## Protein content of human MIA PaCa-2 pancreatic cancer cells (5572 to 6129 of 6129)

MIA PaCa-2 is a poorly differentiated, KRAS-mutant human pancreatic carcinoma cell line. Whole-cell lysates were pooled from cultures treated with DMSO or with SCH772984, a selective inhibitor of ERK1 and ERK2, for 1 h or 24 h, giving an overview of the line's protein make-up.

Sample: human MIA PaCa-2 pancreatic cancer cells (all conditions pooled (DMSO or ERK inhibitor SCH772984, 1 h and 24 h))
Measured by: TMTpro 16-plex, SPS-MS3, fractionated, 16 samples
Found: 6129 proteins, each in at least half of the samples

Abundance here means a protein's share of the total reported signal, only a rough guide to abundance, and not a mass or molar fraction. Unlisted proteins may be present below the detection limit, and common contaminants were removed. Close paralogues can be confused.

CINP [Q9BW66] [3.8 ppm]
GNPTG [Q9UJJ9] [3.8 ppm]
CKAP2L [Q8IYA6] [3.8 ppm]
ZNF654 [Q8IZM8] [3.8 ppm]
SGK2 [Q9HBY8] [3.8 ppm]
TMEM120B [A0PK00] [3.8 ppm]
CSPP1 [Q1MSJ5] [3.8 ppm]
NECTIN3 [Q9NQS3] [3.8 ppm]
EMC6 [Q9BV81] [3.7 ppm]
ETV3 [P41162] [3.7 ppm]
IQCA1 [Q86XH1] [3.7 ppm]
EAF1 [Q96JC9] [3.7 ppm]
FBXO17 [Q96EF6] [3.7 ppm]
COA1 [Q9GZY4] [3.7 ppm]
ZNF414 [Q96IQ9] [3.7 ppm]
SECISBP2 [Q96T21] [3.7 ppm]
CPLX1 [O14810] [3.7 ppm]
NPHP4 [O75161] [3.7 ppm]
KLHL26 [Q53HC5] [3.7 ppm]
RAD51 [Q06609] [3.7 ppm]
CDC25B [P30305] [3.7 ppm]
PRKAB2 [O43741] [3.6 ppm]
FKRP [Q9H9S5] [3.6 ppm]
TTC7A [Q9ULT0] [3.6 ppm]
TOPORS [Q9NS56] [3.6 ppm]
MED22 [Q15528] [3.6 ppm]
C1orf226 [A1L170] [3.6 ppm]
ANAPC16 [Q96DE5] [3.6 ppm]
DSN1 [Q9H410] [3.6 ppm]
TATDN3 [Q17R31] [3.6 ppm]
FBRS [Q9HAH7] [3.6 ppm]
MIB2 [Q96AX9] [3.6 ppm]
BRSK2/BRSK1 [Q8IWQ3] [3.6 ppm]
RCCD1 [A6NED2] [3.6 ppm]
JMY [Q8N9B5] [3.6 ppm]
PABIR2 [Q7Z309] [3.6 ppm]
CMTM6 [Q9NX76] [3.6 ppm]
ING4 [Q9UNL4] [3.6 ppm]
TRAF3 [Q13114] [3.5 ppm]
ZNF121 [P58317] [3.5 ppm]
FAM168A [Q92567] [3.5 ppm]
EHF [Q9NZC4] [3.5 ppm]
ZDHHC20 [Q5W0Z9] [3.5 ppm]
DNAL1 [Q4LDG9] [3.5 ppm]
RANGRF [Q9HD47] [3.5 ppm]
LIN37 [Q96GY3] [3.5 ppm]
VWA5A [O00534] [3.5 ppm]
DCAF11 [Q8TEB1] [3.5 ppm]
IFT80 [Q9P2H3] [3.5 ppm]
DENND5A [Q6IQ26] [3.5 ppm]
CHPF2 [Q9P2E5] [3.5 ppm]
SELENOH [Q8IZQ5] [3.5 ppm]
CLUAP1 [Q96AJ1] [3.5 ppm]
KLHDC2 [Q9Y2U9] [3.5 ppm]
ATAD2B [Q9ULI0] [3.5 ppm]
ARL5B [Q96KC2] [3.4 ppm]
WNK2 [Q9Y3S1] [3.4 ppm]
ANKRD11 [Q6UB99] [3.4 ppm]
CCNY [Q8ND76] [3.4 ppm]
IFT43 [Q96FT9] [3.4 ppm]
KLHL42 [Q9P2K6] [3.4 ppm]
L3MBTL2 [Q969R5] [3.4 ppm]
BIN3 [Q9NQY0] [3.4 ppm]
FADS3 [Q9Y5Q0] [3.4 ppm]
ALG10B/ALG10 [Q5I7T1] [3.4 ppm]
FANCG [O15287] [3.3 ppm]
MAP3K6 [O95382] [3.3 ppm]
SATB1 [Q01826] [3.3 ppm]
TMEM104 [Q8NE00] [3.3 ppm]
APBA3 [O96018] [3.3 ppm]
CCDC174 [Q6PII3] [3.3 ppm]
BCL7B [Q9BQE9] [3.3 ppm]
SLC9A7 [Q96T83] [3.3 ppm]
C19orf47 [Q8N9M1] [3.3 ppm]
SP4 [Q02446] [3.3 ppm]
HINT3 [Q9NQE9] [3.3 ppm]
ZNHIT2 [Q9UHR6] [3.3 ppm]
SIVA1 [O15304] [3.3 ppm]
ZNF467 [Q7Z7K2] [3.3 ppm]
PANX1 [Q96RD7] [3.3 ppm]
TFAP4 [Q01664] [3.3 ppm]
UPRT [Q96BW1] [3.2 ppm]
ASPHD1 [Q5U4P2] [3.2 ppm]
LETMD1 [Q6P1Q0] [3.2 ppm]
INO80C [Q6PI98] [3.2 ppm]
SNRNP48 [Q6IEG0] [3.2 ppm]
ZNF771 [Q7L3S4] [3.2 ppm]
SYS1 [Q8N2H4] [3.2 ppm]
RBIS [Q8N0T1] [3.2 ppm]
PDK1 [Q15118] [3.2 ppm]
MMS22L [Q6ZRQ5] [3.2 ppm]
RFLNB [Q8N5W9] [3.2 ppm]
SMPD2 [O60906] [3.2 ppm]
AMMECR1L [Q6DCA0] [3.2 ppm]
CERS5 [Q8N5B7] [3.2 ppm]
TRAF6 [Q9Y4K3] [3.2 ppm]
TMCO6 [Q96DC7] [3.2 ppm]
YDJC [A8MPS7] [3.2 ppm]
TPST1 [O60507] [3.1 ppm]
SORT1 [Q99523] [3.1 ppm]
ATG101 [Q9BSB4] [3.1 ppm]
PLPP2 [O43688] [3.1 ppm]
BCLAF3 [A2AJT9] [3.1 ppm]
DCAF10 [Q5QP82] [3.1 ppm]
MBNL2 [Q5VZF2] [3.1 ppm]
TFPT [P0C1Z6] [3.1 ppm]
IFT57 [Q9NWB7] [3.1 ppm]
GPAM [Q9HCL2] [3.1 ppm]
ZXDC [Q2QGD7] [3.1 ppm]
TM2D3 [Q9BRN9] [3.1 ppm]
RXRA [P19793] [3.1 ppm]
FBXL20 [Q96IG2] [3.1 ppm]
ZNF468/ZNF28 [Q5VIY5] [3.1 ppm]
TSEN15 [Q8WW01] [3.1 ppm]
FAM3A [P98173] [3.1 ppm]
TCTN3 [Q6NUS6] [3 ppm]
SIKE1 [Q9BRV8] [3 ppm]
TRIAP1 [O43715] [3 ppm]
ASNSD1 [Q9NWL6] [3 ppm]
FNIP1 [Q8TF40] [3 ppm]
EMC9 [Q9Y3B6] [3 ppm]
MAST2 [Q6P0Q8] [3 ppm]
ZNF511 [Q8NB15] [3 ppm]
PWWP2A [Q96N64] [3 ppm]
RNPEPL1 [Q9HAU8] [3 ppm]
TCP11L1 [Q9NUJ3] [3 ppm]
SNTA1 [Q13424] [3 ppm]
ZFYVE9 [O95405] [3 ppm]
SNCB [Q16143] [3 ppm]
STK17A [Q9UEE5] [3 ppm]
BCL7C [Q8WUZ0] [2.9 ppm]
CHTF8 [P0CG13] [2.9 ppm]
BLOC1S5 [Q8TDH9] [2.9 ppm]
ADAT1 [Q9BUB4] [2.9 ppm]
ZHX3 [Q9H4I2] [2.9 ppm]
PANK3 [Q9H999] [2.9 ppm]
PLEKHM1 [Q9Y4G2] [2.9 ppm]
PPP2R3B [Q9Y5P8] [2.9 ppm]
ZNF277 [Q9NRM2] [2.9 ppm]
EIF4EBP2 [Q13542] [2.9 ppm]
KRIT1 [O00522] [2.9 ppm]
SPPL2A [Q8TCT8] [2.9 ppm]
TOMM40L [Q969M1] [2.9 ppm]
TAF3 [Q5VWG9] [2.9 ppm]
RNF187 [Q5TA31] [2.9 ppm]
ZNF8 [P17098] [2.9 ppm]
PPTC7 [Q8NI37] [2.9 ppm]
RABIF [P47224] [2.9 ppm]
FGFR1OP2 [Q9NVK5] [2.9 ppm]
MAP3K11 [Q16584] [2.9 ppm]
IFT20 [Q8IY31] [2.8 ppm]
ZFP36L2 [P47974] [2.8 ppm]
NACC2 [Q96BF6] [2.8 ppm]
JOSD2 [Q8TAC2] [2.8 ppm]
ZNRF2 [Q8NHG8] [2.8 ppm]
JMJD4 [Q9H9V9] [2.8 ppm]
STN1 [Q9H668] [2.8 ppm]
FBXW9 [Q5XUX1] [2.8 ppm]
EGFL7 [Q9UHF1] [2.8 ppm]
SLC25A32 [Q9H2D1] [2.8 ppm]
IKBKE [Q14164] [2.8 ppm]
RAB29 [O14966] [2.8 ppm]
TSPAN9 [O75954] [2.7 ppm]
RLF [Q13129] [2.7 ppm]
CBX6 [O95503] [2.7 ppm]
PDGFC [Q9NRA1] [2.7 ppm]
SUV39H1 [O43463] [2.7 ppm]
EEIG1 [Q5T9C2] [2.7 ppm]
AXIN1 [O15169] [2.7 ppm]
TMUB2 [Q71RG4] [2.7 ppm]
NBR1 [Q14596] [2.7 ppm]
RFXANK [O14593] [2.7 ppm]
TMEM184B [Q9Y519] [2.7 ppm]
DKK1 [O94907] [2.7 ppm]
STK32C [Q86UX6] [2.7 ppm]
NDUFAF8 [A1L188] [2.7 ppm]
TEAD1 [P28347] [2.7 ppm]
ALKBH8 [Q96BT7] [2.7 ppm]
QPCTL [Q9NXS2] [2.7 ppm]
LPIN2 [Q92539] [2.7 ppm]
ARID3A [Q99856] [2.7 ppm]
HOXB8 [P17481] [2.7 ppm]
USP1 [O94782] [2.7 ppm]
ZNF691 [Q5VV52] [2.7 ppm]
TMEM38B [Q9NVV0] [2.7 ppm]
PLK2 [Q9NYY3] [2.7 ppm]
MLXIP [Q9HAP2] [2.7 ppm]
CABLES1 [Q8TDN4] [2.6 ppm]
XRCC3 [O43542] [2.6 ppm]
MGAT5 [Q09328] [2.6 ppm]
MKNK1 [Q9BUB5] [2.6 ppm]
ZNF362 [Q5T0B9] [2.6 ppm]
PHOX2B/PHOX2A [Q99453] [2.6 ppm]
DCP2 [Q8IU60] [2.6 ppm]
TCF7 [P36402] [2.6 ppm]
CDCA7 [Q9BWT1] [2.5 ppm]
TTC14 [Q96N46] [2.5 ppm]
B4GALT7 [Q9UBV7] [2.5 ppm]
HSPBAP1 [Q96EW2] [2.5 ppm]
AP5B1 [Q2VPB7] [2.5 ppm]
PIGA [P37287] [2.5 ppm]
AMDHD2 [Q9Y303] [2.5 ppm]
PCTP [Q9UKL6] [2.5 ppm]
GTF2A2 [P52657] [2.5 ppm]
RNF7 [Q9UBF6] [2.5 ppm]
AMMECR1 [Q9Y4X0] [2.5 ppm]
LDHD [Q86WU2] [2.5 ppm]
MCL1 [Q07820] [2.5 ppm]
DYNC2I1 [Q8WVS4] [2.5 ppm]
ZNF627 [Q7L945] [2.5 ppm]
CDIPT [O14735] [2.5 ppm]
SECISBP2L [Q93073] [2.5 ppm]
RASSF2/RASSF4 [P50749] [2.5 ppm]
LIN9 [Q5TKA1] [2.4 ppm]
TULP3 [O75386] [2.4 ppm]
MEX3C [Q5U5Q3] [2.4 ppm]
TMEM141 [Q96I45] [2.4 ppm]
FOSB [P53539] [2.4 ppm]
NR2F2 [P24468] [2.4 ppm]
PHLPP1 [O60346] [2.4 ppm]
DBP [Q10586] [2.4 ppm]
OSCP1 [Q8WVF1] [2.4 ppm]
EXT2 [Q93063] [2.4 ppm]
HOMER1 [Q86YM7] [2.4 ppm]
TNRC6C [Q9HCJ0] [2.4 ppm]
RAD54L2 [Q9Y4B4] [2.4 ppm]
MON1B [Q7L1V2] [2.4 ppm]
BBLN [Q9BUW7] [2.4 ppm]
ELOVL1 [Q9BW60] [2.4 ppm]
PLSCR3 [Q9NRY6] [2.4 ppm]
TINF2 [Q9BSI4] [2.4 ppm]
MCRIP2 [Q9BUT9] [2.4 ppm]
ABCA3 [Q99758] [2.4 ppm]
ING5 [Q8WYH8] [2.4 ppm]
NEB [P20929] [2.4 ppm]
ERO1B [Q86YB8] [2.4 ppm]
MLLT10 [P55197] [2.4 ppm]
SCLT1 [Q96NL6] [2.3 ppm]
TM7SF2 [O76062] [2.3 ppm]
CTC1 [Q2NKJ3] [2.3 ppm]
ULBP3 [Q9BZM4] [2.3 ppm]
ARL5A [Q9Y689] [2.3 ppm]
SLC25A36 [Q96CQ1] [2.3 ppm]
SLC45A1 [Q9Y2W3] [2.3 ppm]
DENND4A [Q7Z401] [2.3 ppm]
SELENOT [P62341] [2.3 ppm]
ADSS1 [Q8N142] [2.3 ppm]
MKNK2 [Q9HBH9] [2.3 ppm]
SKP2 [Q13309] [2.3 ppm]
C2orf76 [Q3KRA6] [2.3 ppm]
PDE8A [O60658] [2.2 ppm]
PDIK1L [Q8N165] [2.2 ppm]
GLIPR2 [Q9H4G4] [2.2 ppm]
MPV17L [Q2QL34] [2.2 ppm]
PHF20L1 [A8MW92] [2.2 ppm]
POLI [Q9UNA4] [2.2 ppm]
HFE [Q30201] [2.2 ppm]
DHRSX [Q8N5I4] [2.2 ppm]
MED26 [O95402] [2.2 ppm]
NRF1 [Q16656] [2.2 ppm]
ZFAND2B [Q8WV99] [2.2 ppm]
MLLT11 [Q13015] [2.2 ppm]
ZBTB43 [O43298] [2.2 ppm]
ANKRD40 [Q6AI12] [2.2 ppm]
SSX2IP [Q9Y2D8] [2.2 ppm]
MAPK12 [P53778] [2.2 ppm]
MBD4 [O95243] [2.2 ppm]
SNX19 [Q92543] [2.2 ppm]
ASB6 [Q9NWX5] [2.1 ppm]
CAPRIN2 [Q6IMN6] [2.1 ppm]
MCTS2 [A0A3B3IRV3] [2.1 ppm]
DCUN1D4 [Q92564] [2.1 ppm]
INO80E [Q8NBZ0] [2.1 ppm]
ZNF189 [O75820] [2.1 ppm]
MYSM1 [Q5VVJ2] [2.1 ppm]
DYNC2LI1 [Q8TCX1] [2.1 ppm]
FBXW5 [Q969U6] [2.1 ppm]
TTC3 [P53804] [2.1 ppm]
PRMT6 [Q96LA8] [2.1 ppm]
SPTY2D1 [Q68D10] [2.1 ppm]
ALMS1 [Q8TCU4] [2.1 ppm]
ARHGEF26 [Q96DR7] [2 ppm]
RFXAP [O00287] [2 ppm]
MAPKAPK5 [Q8IW41] [2 ppm]
SEPSECS [Q9HD40] [2 ppm]
CMTM7 [Q96FZ5] [2 ppm]
NKAPD1 [Q6ZUT1] [2 ppm]
NME6 [O75414] [2 ppm]
WDR53 [Q7Z5U6] [2 ppm]
CHD9 [Q3L8U1] [2 ppm]
PPP1R35 [Q8TAP8] [2 ppm]
FIG4 [Q92562] [2 ppm]
ANTXR1 [Q9H6X2] [2 ppm]
SPINDOC [Q9BUA3] [1.9 ppm]
ATRN [O75882] [1.9 ppm]
UBE2W [Q96B02] [1.9 ppm]
PRR14 [Q9BWN1] [1.9 ppm]
CDK2AP1/CDK2AP2 [O14519] [1.9 ppm]
DGCR2 [P98153] [1.9 ppm]
SLC23A2 [Q9UGH3] [1.9 ppm]
PJA1 [Q8NG27] [1.9 ppm]
KAT5 [Q92993] [1.9 ppm]
SFXN2 [Q96NB2] [1.9 ppm]
CLEC2B [Q92478] [1.9 ppm]
PYGM [P11217] [1.9 ppm]
DHDDS [Q86SQ9] [1.9 ppm]
GPN2 [Q9H9Y4] [1.9 ppm]
CSNK1E [P49674] [1.9 ppm]
GEMIN7 [Q9H840] [1.9 ppm]
AFF1 [P51825] [1.9 ppm]
AMPD3 [Q01432] [1.9 ppm]
ORAI1 [Q96D31] [1.9 ppm]
SUV39H2 [Q9H5I1] [1.8 ppm]
PRELID3B [Q9Y3B1] [1.8 ppm]
MFSD14B [Q5SR56] [1.8 ppm]
RAB33B [Q9H082] [1.8 ppm]
RPGRIP1L [Q68CZ1] [1.8 ppm]
DPY30 [Q9C005] [1.8 ppm]
NTAN1 [Q96AB6] [1.8 ppm]
CPZ [Q66K79] [1.8 ppm]
AKIRIN2/AKIRIN1 [Q53H80] [1.8 ppm]
BNIP3L [O60238] [1.8 ppm]
PGS1 [Q32NB8] [1.8 ppm]
TMEM177 [Q53S58] [1.8 ppm]
B4GALT4 [O60513] [1.8 ppm]
SLIT3 [O75094] [1.7 ppm]
CSNK1G1 [Q9HCP0] [1.7 ppm]
C2CD4C [Q8TF44] [1.7 ppm]
PPP3CB [P16298] [1.7 ppm]
RNF41 [Q9H4P4] [1.7 ppm]
PIK3R3 [Q92569] [1.7 ppm]
USF1 [P22415] [1.7 ppm]
CLK2 [P49760] [1.7 ppm]
UBE2B [P63146] [1.7 ppm]
ABAT [P80404] [1.7 ppm]
ALKBH4 [Q9NXW9] [1.7 ppm]
WWP1 [Q9H0M0] [1.7 ppm]
SLC25A25 [Q6KCM7] [1.7 ppm]
SLC6A8 [P48029] [1.7 ppm]
FHOD3 [Q2V2M9] [1.7 ppm]
ZBTB38 [Q8NAP3] [1.6 ppm]
TMEM40 [Q8WWA1] [1.6 ppm]
LTBP3 [Q9NS15] [1.6 ppm]
PANK1 [Q8TE04] [1.6 ppm]
ADCY9 [O60503] [1.6 ppm]
SCAP [Q12770] [1.6 ppm]
COL1A2 [P08123] [1.6 ppm]
RNF8 [O76064] [1.6 ppm]
MYC [P01106] [1.6 ppm]
DERPC [P0CG12] [1.6 ppm]
HGSNAT [Q68CP4] [1.6 ppm]
AGTPBP1 [Q9UPW5] [1.6 ppm]
SLC35G2 [Q8TBE7] [1.6 ppm]
CAMKMT [Q7Z624] [1.6 ppm]
RNF141 [Q8WVD5] [1.6 ppm]
TUBE1 [Q9UJT0] [1.6 ppm]
FREM2 [Q5SZK8] [1.6 ppm]
SLC47A1 [Q96FL8] [1.6 ppm]
UMAD1 [C9J7I0] [1.6 ppm]
RIN3 [Q8TB24] [1.6 ppm]
TOX2 [Q96NM4] [1.6 ppm]
USP37 [Q86T82] [1.6 ppm]
BTBD10 [Q9BSF8] [1.6 ppm]
LRP6 [O75581] [1.5 ppm]
CCDC40 [Q4G0X9] [1.5 ppm]
BRMS1L [Q5PSV4] [1.5 ppm]
UCK1 [Q9HA47] [1.5 ppm]
COQ2 [Q96H96] [1.5 ppm]
SENP7 [Q9BQF6] [1.5 ppm]
BAZ2B [Q9UIF8] [1.5 ppm]
BHLHE41 [Q9C0J9] [1.5 ppm]
INPP5B [P32019] [1.5 ppm]
RNF4 [P78317] [1.5 ppm]
BCL7A [Q4VC05] [1.5 ppm]
KPTN [Q9Y664] [1.5 ppm]
TMEM238 [C9JI98] [1.5 ppm]
C18orf21 [Q32NC0] [1.5 ppm]
PLEKHB2 [Q96CS7] [1.5 ppm]
ADAT2 [Q7Z6V5] [1.5 ppm]
SARAF [Q96BY9] [1.4 ppm]
WDR25 [Q64LD2] [1.4 ppm]
ID3 [Q02535] [1.4 ppm]
FOXRED2 [Q8IWF2] [1.4 ppm]
KCTD5 [Q9NXV2] [1.4 ppm]
LIN52 [Q52LA3] [1.4 ppm]
NPRL3 [Q12980] [1.4 ppm]
NTHL1 [P78549] [1.4 ppm]
S100A3 [P33764] [1.4 ppm]
SNX30 [Q5VWJ9] [1.4 ppm]
RNF220 [Q5VTB9] [1.4 ppm]
ERICH1 [Q86X53] [1.4 ppm]
TMEM185B/TMEM185A [Q9H7F4] [1.4 ppm]
PTOV1 [Q86YD1] [1.4 ppm]
OGFRL1 [Q5TC84] [1.4 ppm]
TECPR2 [O15040] [1.4 ppm]
ARL15 [Q9NXU5] [1.4 ppm]
GJC1 [P36383] [1.4 ppm]
SLC39A1 [Q9NY26] [1.3 ppm]
VPS13B [Q7Z7G8] [1.3 ppm]
TSC22D2 [O75157] [1.3 ppm]
IFT52 [Q9Y366] [1.3 ppm]
MED19 [A0JLT2] [1.3 ppm]
B4GALT3 [O60512] [1.3 ppm]
ZBTB10 [Q96DT7] [1.3 ppm]
MARCHF7 [Q9H992] [1.3 ppm]
ANKRD46 [Q86W74] [1.3 ppm]
GSE1 [Q14687] [1.3 ppm]
PEAK1 [Q9H792] [1.3 ppm]
ZNF444 [Q8N0Y2] [1.3 ppm]
ITFG2 [Q969R8] [1.2 ppm]
VLDLR [P98155] [1.2 ppm]
TMCO4 [Q5TGY1] [1.2 ppm]
TM4SF18 [Q96CE8] [1.2 ppm]
ALKBH2 [Q6NS38] [1.2 ppm]
CEP20 [Q96NB1] [1.2 ppm]
CTDSP1 [Q9GZU7] [1.2 ppm]
SELENOK [Q9Y6D0] [1.2 ppm]
CRADD [P78560] [1.2 ppm]
CRY1 [Q16526] [1.2 ppm]
THAP11 [Q96EK4] [1.2 ppm]
MND1 [Q9BWT6] [1.2 ppm]
TBKBP1 [A7MCY6] [1.2 ppm]
GDPGP1 [Q6ZNW5] [1.2 ppm]
TARS3 [A2RTX5] [1.2 ppm]
C1QTNF6 [Q9BXI9] [1.1 ppm]
TADA2B [Q86TJ2] [1.1 ppm]
SETD1B [Q9UPS6] [1.1 ppm]
TMEM168 [Q9H0V1] [1.1 ppm]
AP4M1 [O00189] [1.1 ppm]
CHST12 [Q9NRB3] [1.1 ppm]
RAPGEF2 [Q9Y4G8] [1.1 ppm]
METTL18 [O95568] [1.1 ppm]
CGRRF1 [Q99675] [1.1 ppm]
SMIM19 [Q96E16] [1.1 ppm]
FBXL4 [Q9UKA2] [1.1 ppm]
EXTL3 [O43909] [1.1 ppm]
SRD5A3 [Q9H8P0] [1.1 ppm]
LTO1 [Q8WV07] [1.1 ppm]
FIRRM [Q9NSG2] [1.1 ppm]
SHH/IHH [Q15465] [1.1 ppm]
GPBP1L1 [Q9HC44] [1.1 ppm]
GGACT [Q9BVM4] [1.1 ppm]
SSBP2 [P81877] [1.1 ppm]
TRIM37 [O94972] [1.1 ppm]
C2CD2L [O14523] [1.1 ppm]
CNEP1R1 [Q8N9A8] [1.1 ppm]
DNAJC24 [Q6P3W2] [1.1 ppm]
TSEN2 [Q8NCE0] [1.1 ppm]
UBE3B [Q7Z3V4] [1.1 ppm]
ADAT3 [Q96EY9] [1.1 ppm]
FAM118A [Q9NWS6] [1.1 ppm]
CFAP410 [O43822] [1 ppm]
ANGEL1 [Q9UNK9] [1 ppm]
PHLPP2 [Q6ZVD8] [1 ppm]
NR2C1 [P13056] [1 ppm]
AIRIM [Q9NX04] [1 ppm]
RMI2 [Q96E14] [1 ppm]
XYLT2 [Q9H1B5] [1 ppm]
ZNF668 [Q96K58] [1 ppm]
FAM171A1 [Q5VUB5] [1 ppm]
EFCAB14 [O75071] [1 ppm]
SALL2 [Q9Y467] [1 ppm]
MITD1 [Q8WV92] [1 ppm]
MUS81 [Q96NY9] [1 ppm]
SPOP [O43791] [0.99 ppm]
MAN2B2 [Q9Y2E5] [0.99 ppm]
ZNF417 [Q8TAU3] [0.99 ppm]
COPZ2 [Q9P299] [0.98 ppm]
PCDHGB5/PCDHGB1/PCDHGB2 [Q9Y5G0] [0.98 ppm]
RCAN1 [P53805] [0.95 ppm]
CENPS [Q8N2Z9] [0.95 ppm]
PIP5K1C/PIP5K1B [O60331] [0.95 ppm]
RNF130 [Q86XS8] [0.94 ppm]
DEAF1 [O75398] [0.93 ppm]
BSCL2 [Q96G97] [0.93 ppm]
MTBP [Q96DY7] [0.92 ppm]
YY1AP1 [Q9H869] [0.9 ppm]
ZNF84 [P51523] [0.89 ppm]
ZSCAN18 [Q8TBC5] [0.88 ppm]
AREL1 [O15033] [0.88 ppm]
CEP83 [Q9Y592] [0.88 ppm]
GET1 [O00258] [0.88 ppm]
IFNAR1 [P17181] [0.87 ppm]
CNOT6 [Q9ULM6] [0.86 ppm]
ZKSCAN8 [Q15776] [0.86 ppm]
PAGR1 [Q9BTK6] [0.85 ppm]
ZFP90 [Q8TF47] [0.85 ppm]
MUTYH [Q9UIF7] [0.84 ppm]
P2RX4 [Q99571] [0.84 ppm]
CSNK1G3 [Q9Y6M4] [0.84 ppm]
RNF5 [Q99942] [0.83 ppm]
UBE3D [Q7Z6J8] [0.83 ppm]
MTRFR [Q9H3J6] [0.82 ppm]
PEX12 [O00623] [0.82 ppm]
DFFB [O76075] [0.8 ppm]
RNF146 [Q9NTX7] [0.8 ppm]
POC5 [Q8NA72] [0.79 ppm]
STARD3NL [O95772] [0.79 ppm]
PTPRS [Q13332] [0.78 ppm]
NOCT [Q9UK39] [0.77 ppm]
ZNF618 [Q5T7W0] [0.77 ppm]
MICA [Q29983] [0.77 ppm]
SLC67A1 [Q96BI1] [0.76 ppm]
EXOG [Q9Y2C4] [0.75 ppm]
NUDT18 [Q6ZVK8] [0.75 ppm]
CENATAC [Q86UT8] [0.74 ppm]
STARD3 [Q14849] [0.74 ppm]
PRELID1 [Q9Y255] [0.73 ppm]
KLHDC3 [Q9BQ90] [0.72 ppm]
E4F1 [Q66K89] [0.72 ppm]
DBNDD1 [Q9H9R9] [0.69 ppm]
PSEN2 [P49810] [0.68 ppm]
BLOC1S4 [Q9NUP1] [0.68 ppm]
FOXM1 [Q08050] [0.66 ppm]
TICRR [Q7Z2Z1] [0.66 ppm]
TAB3 [Q8N5C8] [0.65 ppm]
KATNBL1 [Q9H079] [0.65 ppm]
ZNF420/ZNF404 [Q8TAQ5] [0.65 ppm]
FBXO45 [P0C2W1] [0.64 ppm]
MAGI3 [Q5TCQ9] [0.62 ppm]
CDK10 [Q15131] [0.61 ppm]
CCNC [P24863] [0.58 ppm]
GATAD1 [Q8WUU5] [0.58 ppm]
MFSD4B [Q5TF39] [0.58 ppm]
SETD9 [Q8NE22] [0.58 ppm]
DEPDC5 [O75140] [0.58 ppm]
HIVEP1 [P15822] [0.57 ppm]
MSI1 [O43347] [0.54 ppm]
SKA2 [Q8WVK7] [0.54 ppm]
TTC31 [Q49AM3] [0.49 ppm]
MBTPS2 [O43462] [0.47 ppm]
B3GNT9 [Q6UX72] [0.47 ppm]
GFOD2 [Q3B7J2] [0.46 ppm]
GNG10 [P50151] [0.45 ppm]
R3HDM2 [Q9Y2K5] [0.45 ppm]
GATA4 [P43694] [0.44 ppm]
ABCA2 [Q9BZC7] [0.43 ppm]
CENPP [Q6IPU0] [0.43 ppm]
SAP30L [Q9HAJ7] [0.43 ppm]
KLHL12 [Q53G59] [0.43 ppm]
SPRY1 [O43609] [0.39 ppm]
CHCHD7 [Q9BUK0] [0.36 ppm]
IGFBP2 [P18065] [0.35 ppm]
ZBTB4 [Q9P1Z0] [0.34 ppm]
SLC25A21 [Q9BQT8] [0.33 ppm]
TMEM50B [P56557] [0.33 ppm]
SLC41A3 [Q96GZ6] [0.31 ppm]
RGP1 [Q92546] [0.31 ppm]
NFKBIA [P25963] [0.28 ppm]
MTF1 [Q14872] [0.26 ppm]
ZDHHC18 [Q9NUE0] [0.26 ppm]
WWC3 [Q9ULE0] [0.26 ppm]
LSM11 [P83369] [0.24 ppm]
RPS6KC1 [Q96S38] [0.24 ppm]
CHSY1 [Q86X52] [0.21 ppm]
MPLKIP [Q8TAP9] [0.19 ppm]
FBXO31 [Q5XUX0] [0.18 ppm]
ZBTB25 [P24278] [0.099 ppm]